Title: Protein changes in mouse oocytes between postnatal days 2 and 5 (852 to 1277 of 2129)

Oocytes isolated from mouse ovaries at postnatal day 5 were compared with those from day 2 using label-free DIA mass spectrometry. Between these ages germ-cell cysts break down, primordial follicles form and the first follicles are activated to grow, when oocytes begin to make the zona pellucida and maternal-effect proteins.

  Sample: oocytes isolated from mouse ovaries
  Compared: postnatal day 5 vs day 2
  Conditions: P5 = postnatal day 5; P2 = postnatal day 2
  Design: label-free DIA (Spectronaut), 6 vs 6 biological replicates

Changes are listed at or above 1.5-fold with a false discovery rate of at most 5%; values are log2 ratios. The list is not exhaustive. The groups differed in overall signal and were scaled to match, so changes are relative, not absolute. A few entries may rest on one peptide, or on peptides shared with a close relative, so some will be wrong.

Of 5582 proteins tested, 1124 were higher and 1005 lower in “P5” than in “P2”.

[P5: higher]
  Tbc1d15  +1.7, 6/6 agree
  Sh3d19  +1.7, 6/6 agree
  Shroom4  +1.7, 6/6 agree
  Ostf1  +1.7, 6/6 agree
  Inppl1  +1.7, 6/6 agree
  Tacc1  +1.7, 4/5 agree
  Manf  +1.7, 6/6 agree
  Hspa1l  +1.7, 6/6 agree
  Esyt2  +1.7, 6/6 agree
  Aldh7a1  +1.7, 6/6 agree
  Abca2  +1.7, 4/4 agree
  Ktn1  +1.7, 6/6 agree
  Brox  +1.7, 6/6 agree
  Tuba1c  +1.6, 6/6 agree
  Rdh10  +1.6, 6/6 agree
  Tuba3a  +1.6, 6/6 agree
  Prox1  +1.6, 6/6 agree
  Dynll1  +1.6, 6/6 agree
  Ago2  +1.6, 6/6 agree
  Dop1a  +1.6, 6/6 agree
  Dgke  +1.6, 5/5 agree
  Pou5f1  +1.6, 5/5 agree
  Strn3  +1.6, 6/6 agree
  Gng12  +1.6, 6/6 agree
  Actn1  +1.6, 6/6 agree
  Sdcbp2  +1.6, 5/5 agree
  Erich5  +1.6, 6/6 agree
  Nlrp4e  +1.6, 6/6 agree
  Spag9  +1.6, 6/6 agree
  Ap3m2  +1.6, 6/6 agree
  Ythdf2  +1.6, 6/6 agree
  Mfap3/Mfap3l  +1.6, 5/5 agree
  Sdf2l1  +1.6, 6/6 agree
  Bsg  +1.6, 6/6 agree
  Ptgr1  +1.6, 6/6 agree
  Hspa8  +1.6, 6/6 agree
  Lsm11  +1.6, 2/2 agree
  E330021D16Rik  +1.6, 6/6 agree
  Auh  +1.6, 2/2 agree
  Soat1  +1.6, 6/6 agree
  Trim32  +1.6, 6/6 agree
  Klc3  +1.6, 5/5 agree
  Naa16  +1.6, 6/6 agree
  Khdrbs3  +1.6, 5/5 agree
  Nlgn2  +1.6, 6/6 agree
  Lbr  +1.6, 6/6 agree
  Fryl  +1.6, 6/6 agree
  Ttc5  +1.6, 6/6 agree
  Col6a5  +1.6, 6/6 agree
  Efcab14  +1.6, 4/4 agree
  Hmgn5  +1.6, 6/6 agree
  Mdm4  +1.6, 6/6 agree
  Dlgap4  +1.6, 6/6 agree
  Mob1b  +1.6, 4/5 agree
  Vps37b  +1.6, 6/6 agree
  Bmp2k  +1.5, 6/6 agree
  Creld2  +1.5, 6/6 agree
  Hmgcs1  +1.5, 6/6 agree
  C2cd5  +1.5, 6/6 agree
  Dcaf6  +1.5, 5/6 agree
  Flii  +1.5, 6/6 agree
  Tbc1d22b  +1.5, 6/6 agree
  Mapkbp1  +1.5, 4/4 agree
  Gstp1  +1.5, 6/6 agree
  Dbndd1  +1.5, 6/6 agree
  Nrdc  +1.5, 6/6 agree
  Gpcpd1  +1.5, 6/6 agree
  Synj1  +1.5, 6/6 agree
  Reep2  +1.5, 6/6 agree
  Uaca  +1.5, 6/6 agree
  Naa50  +1.5, 6/6 agree
  Ccdc6  +1.5, 6/6 agree
  Rnf25  +1.5, 6/6 agree
  Pank2  +1.5, 6/6 agree
  Fam185a  +1.5, 5/5 agree
  Usp19  +1.5, 6/6 agree
  Arrdc1  +1.5, 6/6 agree
  Zc3hav1l  +1.5, 3/3 agree
  Bcap29  +1.5, 6/6 agree
  Scamp2  +1.5, 6/6 agree
  Marchf5  +1.5, 6/6 agree
  Syne2  +1.5, 6/6 agree
  Lrrc45  +1.5, 6/6 agree
  Ltn1  +1.5, 5/6 agree
  Arfgef1  +1.5, 6/6 agree
  Pgm2  +1.5, 6/6 agree
  Rnpep  +1.5, 6/6 agree
  H1.8  +1.5, 6/6 agree
  Tubb4a  +1.5, 6/6 agree
  Ppm1b  +1.5, 6/6 agree
  Ano10  +1.5, 6/6 agree
  Gm49486  +1.5, 6/6 agree
  Ccdc110  +1.5, 5/6 agree
  Lzts2  +1.5, 6/6 agree
  Dnajc3  +1.5, 6/6 agree
  Fibp  +1.5, 6/6 agree
  Vil1  +1.5, 6/6 agree
  Atxn2l  +1.5, 6/6 agree
  Pls3  +1.5, 6/6 agree
  Myo5a  +1.5, 6/6 agree
  Cip2a  +1.5, 6/6 agree
  Btrc  +1.5, 6/6 agree
  Wasf1  +1.5, 6/6 agree
  Dcpp2  +1.5, 2/2 agree
  Hspa5  +1.4, 6/6 agree
  Tuba1b  +1.4, 6/6 agree
  Acsl3  +1.4, 6/6 agree
  Gbe1  +1.4, 6/6 agree
  Sri  +1.4, 6/6 agree
  Hps6  +1.4, 6/6 agree
  Uhrf1bp1  +1.4, 6/6 agree
  Ibtk  +1.4, 6/6 agree
  Nudcd3  +1.4, 6/6 agree
  Arih1  +1.4, 6/6 agree
  Lhfpl2  +1.4, 5/5 agree
  Retreg3  +1.4, 6/6 agree
  Hspa1a  +1.4, 6/6 agree
  Bod1  +1.4, 3/3 agree
  Akr1a1  +1.4, 6/6 agree
  Atg12  +1.4, 6/6 agree
  Cit  +1.4, 6/6 agree
  Romo1  +1.4, 6/6 agree
  Kdm1b  +1.4, 6/6 agree
  Nsf  +1.4, 6/6 agree
  Rdx  +1.4, 6/6 agree
  Tanc1  +1.4, 6/6 agree
  2410002F23Rik  +1.4, 6/6 agree
  Tuba4a  +1.4, 6/6 agree
  Abcf3  +1.4, 6/6 agree
  Mink1  +1.4, 6/6 agree
  Glcci1  +1.4, 6/6 agree
  Tram1  +1.4, 6/6 agree
  Znf583  +1.4, 6/6 agree
  Lrrfip2  +1.4, 6/6 agree
  Degs1  +1.4, 6/6 agree
  Mrpl34  +1.4, 5/6 agree
  Anxa6  +1.4, 6/6 agree
  Ahsa1  +1.4, 6/6 agree
  Ywhag  +1.4, 6/6 agree
  Lhpp  +1.4, 6/6 agree
  Rab3gap1  +1.4, 6/6 agree
  Calr  +1.4, 6/6 agree
  Surf1  +1.4, 6/6 agree
  Zfyve16  +1.4, 5/5 agree
  Arfip1  +1.4, 6/6 agree
  Herpud2  +1.4, 5/6 agree
  Dnajb11  +1.4, 6/6 agree
  Igf2bp2  +1.4, 6/6 agree
  Dsn1  +1.4, 6/6 agree
  Atg9a  +1.4, 6/6 agree
  Itfg1  +1.4, 6/6 agree
  C2cd2  +1.4, 6/6 agree
  B4galt2  +1.4, 6/6 agree
  Ddx3y  +1.4, 6/6 agree
  Scyl2  +1.4, 6/6 agree
  B3glct  +1.4, 6/6 agree
  Ankrd27  +1.4, 6/6 agree
  Tnpo2  +1.4, 6/6 agree
  Elmo2  +1.4, 6/6 agree
  Mettl8  +1.4, 5/5 agree
  Atp9a  +1.4, 6/6 agree
  Tpt1  +1.4, 6/6 agree
  Pacsin2  +1.4, 6/6 agree
  Prdx1  +1.4, 6/6 agree
  Lmo7  +1.4, 6/6 agree
  Ybx2  +1.4, 6/6 agree
  Gxylt1  +1.4, 6/6 agree
  Atl1  +1.4, 6/6 agree
  Map3k6  +1.4, 6/6 agree
  Rab3gap2  +1.4, 6/6 agree
  Cdh1  +1.4, 6/6 agree
  Cdc37l1  +1.4, 6/6 agree
  Gnb2  +1.4, 6/6 agree
  Tubb5  +1.4, 6/6 agree
  Casc3  +1.4, 5/6 agree
  Prkd1  +1.3, 6/6 agree
  Rdh9  +1.3, 3/3 agree
  Myo1b  +1.3, 6/6 agree
  Wdtc1  +1.3, 6/6 agree
  Ern1  +1.3, 6/6 agree
  Ncstn  +1.3, 6/6 agree
  Rimklb  +1.3, 6/6 agree
  Cc2d1b  +1.3, 6/6 agree
  Gnai3  +1.3, 6/6 agree
  Jpt1  +1.3, 6/6 agree
  Aplp2  +1.3, 6/6 agree
  Gripap1  +1.3, 6/6 agree
  Esrp2  +1.3, 6/6 agree
  Mtfr2  +1.3, 6/6 agree
  Gcat  +1.3, 6/6 agree
  Mgst3  +1.3, 6/6 agree
  Farp1  +1.3, 6/6 agree
  Cds1  +1.3, 6/6 agree
  Cd2ap  +1.3, 6/6 agree
  Tmem165  +1.3, 6/6 agree
  Lclat1  +1.3, 6/6 agree
  Usp46  +1.3, 6/6 agree
  Fam3c  +1.3, 6/6 agree
  Slc25a15  +1.3, 6/6 agree
  Aspscr1  +1.3, 6/6 agree
  Jakmip1  +1.3, 5/5 agree
  Trio  +1.3, 6/6 agree
  Abhd4  +1.3, 4/4 agree
  Cltb  +1.3, 6/6 agree
  Spast  +1.3, 6/6 agree
  Klc1  +1.3, 6/6 agree
  Gle1  +1.3, 6/6 agree
  Myh11  +1.3, 6/6 agree
  Sec61b  +1.3, 6/6 agree
  Snx9  +1.3, 6/6 agree
  Marchf7  +1.3, 6/6 agree
  Marf1  +1.3, 6/6 agree
  Fmnl2  +1.3, 5/5 agree

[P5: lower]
  Glmp  -1.2, 5/6 agree
  Isoc1  -1.2, 6/6 agree
  Q91V76, Ester hydrolase C11orf54 homolog  -1.2, 6/6 agree
  Ifi30  -1.2, 4/4 agree
  Hells  -1.1, 6/6 agree
  Lmnb1  -1.1, 6/6 agree
  Tars2  -1.1, 6/6 agree
  Htatsf1  -1.1, 6/6 agree
  Fam210a  -1.1, 5/5 agree
  Fam98c  -1.1, 6/6 agree
  Sccpdh  -1.1, 6/6 agree
  Chchd2  -1.1, 6/6 agree
  Glo1  -1.1, 6/6 agree
  Nop53  -1.1, 5/5 agree
  Ubl7  -1.1, 6/6 agree
  Zfp638  -1.1, 6/6 agree
  Arrb2  -1.1, 5/5 agree
  Chek2  -1.1, 5/6 agree
  Acadl  -1.1, 6/6 agree
  Khdrbs1  -1.1, 6/6 agree
  Rufy3  -1.1, 6/6 agree
  Chmp1b2  -1.1, 6/6 agree
  Suclg1  -1.1, 6/6 agree
  Nop9  -1.1, 5/5 agree
  Sntb2  -1.1, 6/6 agree
  Ccnyl1  -1.1, 4/4 agree
  Taldo1  -1.1, 6/6 agree
  Hsd17b8  -1.1, 6/6 agree
  Acss2  -1.1, 6/6 agree
  Pfn2  -1.1, 6/6 agree
  Uap1l1  -1.1, 5/5 agree
  Slc25a31  -1.1, 6/6 agree
  Plekha5  -1.1, 6/6 agree
  Fkbp9  -1.1, 6/6 agree
  8030474K03Rik  -1.1, 6/6 agree
  Sarnp  -1.1, 6/6 agree
  Dhx30  -1.1, 6/6 agree
  Atp1b1  -1.1, 6/6 agree
  Gins2  -1.1, 5/6 agree
  Wdr4  -1.1, 6/6 agree
  Fkbp3  -1.1, 6/6 agree
  Rnmt  -1.1, 6/6 agree
  Sdhb  -1.1, 6/6 agree
  Pwp1  -1.1, 6/6 agree
  Tprkb  -1.1, 6/6 agree
  Nckipsd  -1.1, 6/6 agree
  Ebna1bp2  -1.1, 6/6 agree
  Hddc2  -1.1, 6/6 agree
  Exosc9  -1.1, 6/6 agree
  Hnrnpdl  -1.1, 6/6 agree
  Stk38l  -1.1, 6/6 agree
  Stx7  -1.1, 6/6 agree
  Ccdc124  -1.1, 6/6 agree
  U2af1l4  -1.1, 4/4 agree
  Ints12  -1.1, 5/6 agree
  Yars2  -1.1, 6/6 agree
  Slc25a11  -1.1, 6/6 agree
  Apool  -1.1, 6/6 agree
  Coq7  -1.1, 5/6 agree
  Ptp4a2  -1.1, 6/6 agree
  Nampt  -1.1, 6/6 agree
  Hnrnpu  -1.1, 6/6 agree
  Vars1  -1.1, 6/6 agree
  Nup188  -1.1, 6/6 agree
  Cherp  -1.1, 6/6 agree
  Gmfb  -1.1, 6/6 agree
  Supt4h1a/Supt4h1b  -1.1, 6/6 agree
  Eps8  -1.0, 6/6 agree
  Rnaset2a/Rnaset2b  -1.0, 6/6 agree
  Mrps35  -1.0, 6/6 agree
  Cnpy3  -1.0, 6/6 agree
  Prmt1  -1.0, 6/6 agree
  Gatd1  -1.0, 5/6 agree
  Trmt112  -1.0, 6/6 agree
  Sf3a2  -1.0, 6/6 agree
  Hsdl1  -1.0, 6/6 agree
  Mtif2  -1.0, 6/6 agree
  Coq3  -1.0, 6/6 agree
  Bnip3l  -1.0, 6/6 agree
  Scaf4  -1.0, 5/6 agree
  Abcf2  -1.0, 6/6 agree
  Mrps23  -1.0, 6/6 agree
  Srsf1  -1.0, 6/6 agree
  Gcnt4  -1.0, 6/6 agree
  Cbx1  -1.0, 6/6 agree
  Cad  -1.0, 6/6 agree
  Cxxc1  -1.0, 6/6 agree
  Rbm39  -1.0, 6/6 agree
  Tubgcp2  -1.0, 6/6 agree
  Tssc4  -1.0, 6/6 agree
  Mcm3  -1.0, 6/6 agree
  L2hgdh  -1.0, 6/6 agree
  Mcts1  -1.0, 5/6 agree
  U2surp  -1.0, 6/6 agree
  Cwc15  -1.0, 6/6 agree
  Pdlim5  -1.0, 6/6 agree
  Cdkn2aip  -1.0, 6/6 agree
  Fastkd2  -1.0, 6/6 agree
  Bzw2  -1.0, 4/4 agree
  Rpap1  -1.0, 6/6 agree
  Exosc2  -1.0, 6/6 agree
  Fut8  -1.0, 6/6 agree
  Orc4  -1.0, 6/6 agree
  Aco2  -1.0, 6/6 agree
  Hcfc1  -1.0, 6/6 agree
  Snrpg  -1.0, 6/6 agree
  Ptpn2  -1.0, 6/6 agree
  Gpkow  -1.0, 6/6 agree
  Selenoh  -1.0, 6/6 agree
  Ctu2  -1.0, 6/6 agree
  Cdk5rap1  -1.0, 4/4 agree
  Ccar1  -1.0, 6/6 agree
  Diablo  -1.0, 5/6 agree
  Commd6  -1.0, 6/6 agree
  Ptrh2  -1.0, 6/6 agree
  Ado  -1.0, 6/6 agree
  Pelp1  -1.0, 6/6 agree
  Zc3hc1  -1.0, 6/6 agree
  Ints1  -1.0, 6/6 agree
  Prkab2  -1.0, 6/6 agree
  Elavl1  -1.0, 6/6 agree
  Ufc1  -1.0, 6/6 agree
  Cwf19l1  -1.0, 5/6 agree
  Gtf2f2  -1.0, 5/6 agree
  Mat2a  -1.0, 6/6 agree
  Farsa  -1.0, 6/6 agree
  Supt16  -1.0, 6/6 agree
  Ppil4  -1.0, 5/6 agree
  Lage3  -1.0, 6/6 agree
  Fus  -1.0, 6/6 agree
  Wdr59  -1.0, 6/6 agree
  Lamp2  -1.0, 6/6 agree
  Lig1  -1.0, 6/6 agree
  Taf15  -1.0, 6/6 agree
  Eif1  -1.0, 6/6 agree
  Ilk  -1.0, 6/6 agree
  Ctnnbl1  -1.0, 6/6 agree
  Tsn  -1.0, 6/6 agree
  Araf  -1.0, 6/6 agree
  Nup54  -1.0, 6/6 agree
  Pdcd11  -1.0, 6/6 agree
  Xab2  -1.0, 6/6 agree
  Mdn1  -1.0, 6/6 agree
  Figla  -1.0, 5/6 agree
  Cutc  -1.0, 6/6 agree
  Eif2a  -1.0, 6/6 agree
  Hmgb1  -0.9, 6/6 agree
  Gtpbp4  -0.9, 6/6 agree
  Gosr1  -0.9, 6/6 agree
  Cbx3  -0.9, 6/6 agree
  Ufsp2  -0.9, 6/6 agree
  Gm21992  -0.9, 6/6 agree
  Xrcc5  -0.9, 6/6 agree
  Polr2b  -0.9, 6/6 agree
  Gltp  -0.9, 6/6 agree
  Ptcd3  -0.9, 6/6 agree
  Pstk  -0.9, 6/6 agree
  Bpnt1  -0.9, 6/6 agree
  Asf1a  -0.9, 6/6 agree
  Odr4  -0.9, 6/6 agree
  Golt1b  -0.9, 6/6 agree
  Brcc3  -0.9, 6/6 agree
  Ugp2  -0.9, 6/6 agree
  Rad50  -0.9, 6/6 agree
  Mrps21  -0.9, 6/6 agree
  Acad9  -0.9, 6/6 agree
  Psat1  -0.9, 5/5 agree
  Acyp1  -0.9, 6/6 agree
  Ccdc117  -0.9, 6/6 agree
  Mcm5  -0.9, 6/6 agree
  Clp1  -0.9, 5/5 agree
  Rrp1  -0.9, 6/6 agree
  Txnrd3  -0.9, 5/6 agree
  Mtfr1l  -0.9, 6/6 agree
  Ppid  -0.9, 6/6 agree
  Fbxw9  -0.9, 6/6 agree
  Taf10  -0.9, 6/6 agree
  Bub3  -0.9, 6/6 agree
  Ssrp1  -0.9, 6/6 agree
  Osgep  -0.9, 6/6 agree
  Braf  -0.9, 5/6 agree
  Snrpa1  -0.9, 6/6 agree
  Hnrnpa2b1  -0.9, 6/6 agree
  Nup155  -0.9, 6/6 agree
  Rsrc2  -0.9, 6/6 agree
  Shmt2  -0.9, 6/6 agree
  Pigt  -0.9, 6/6 agree
  Trmt1  -0.9, 6/6 agree
  Sdha  -0.9, 6/6 agree
  Ctsd  -0.9, 6/6 agree
  Babam2  -0.9, 6/6 agree
  Nit2  -0.9, 6/6 agree
  Ggact  -0.9, 6/6 agree
  Polr1g  -0.9, 5/5 agree
  Hibadh  -0.9, 6/6 agree
  Fdxr  -0.9, 6/6 agree
  Tspan13  -0.9, 6/6 agree
  Mcoln1  -0.9, 6/6 agree
  Oxsr1  -0.9, 6/6 agree
  Thap11  -0.9, 5/5 agree
  Denr  -0.9, 6/6 agree
  Abce1  -0.9, 6/6 agree
  Dpysl2  -0.9, 6/6 agree
  Eif4e  -0.9, 6/6 agree
  Atp5f1e  -0.9, 6/6 agree
  Exosc7  -0.9, 6/6 agree
  Nin  -0.9, 5/6 agree
  Acin1  -0.9, 6/6 agree
  Sf3b2  -0.9, 6/6 agree
  Nup58  -0.9, 6/6 agree
  Slc25a20  -0.9, 6/6 agree
  Ndufaf5  -0.9, 6/6 agree
  Wdr18  -0.9, 6/6 agree